# Effect of IGF1 on the proteome of primary human myoblasts after one day of serum-free differentiation

Myoblasts grown from human vastus lateralis biopsies were switched to serum-free differentiation medium with or without 100 ng/ml IGF1 and harvested one day later. IGF1 signals through the PI3K-AKT pathway to promote protein synthesis, fusion and muscle differentiation. At this early stage the cultures are still largely mononuclear.

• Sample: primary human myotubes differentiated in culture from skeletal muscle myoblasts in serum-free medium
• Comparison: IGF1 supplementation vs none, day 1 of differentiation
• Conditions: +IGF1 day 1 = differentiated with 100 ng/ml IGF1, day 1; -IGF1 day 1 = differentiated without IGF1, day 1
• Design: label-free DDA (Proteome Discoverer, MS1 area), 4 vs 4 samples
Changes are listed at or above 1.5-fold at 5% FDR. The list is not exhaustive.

Of 4775 proteins tested, 6 were higher and 14 lower in “+IGF1 day 1” than in “-IGF1 day 1”.

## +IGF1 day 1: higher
Gene	Accession	Factor	Same direction in
OGFOD1	Q8N543	2.1-fold	4/4
FTL	P02792	1.7-fold	4/4
LTV1	Q96GA3	1.7-fold	4/4
SPATS2L	Q9NUQ6	1.6-fold	4/4

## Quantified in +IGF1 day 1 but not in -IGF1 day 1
Symbol	Protein id	Replicates detected
LZTS1	Q9Y250	4/4
NFIB	O00712	4/4

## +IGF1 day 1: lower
Gene name	Accession	Factor	Same direction in
WNT5A	P41221	3.1-fold	4/4
COL1A2	P08123	2.9-fold	4/4
NTN4	Q9HB63	2.5-fold	4/4
COL3A1	P02461	2.2-fold	4/4
CALHM5	Q8N5C1	2.1-fold	4/4
COL2A1	P02458	1.9-fold	4/4
CTHRC1	Q96CG8	1.8-fold	4/4
CCDC124	Q96CT7	1.8-fold	4/4
MRPL44	Q9H9J2	1.7-fold	4/4
FBLN1	P23142	1.7-fold	4/4
PARN	O95453	1.6-fold	4/4
NFIX	Q14938	1.6-fold	4/4
MXRA8	Q9BRK3	1.5-fold	4/4
F3	P13726	1.5-fold	4/4

Few proteins pass the significance test after one day of IGF1. Several extracellular matrix components, namely collagens I, II and III, fibulin-1, CTHRC1 and MXRA8, are lower with IGF1, as are the secreted signalling proteins WNT5A and netrin-4. Ferritin light chain and the ribosome biogenesis factor LTV1 are higher.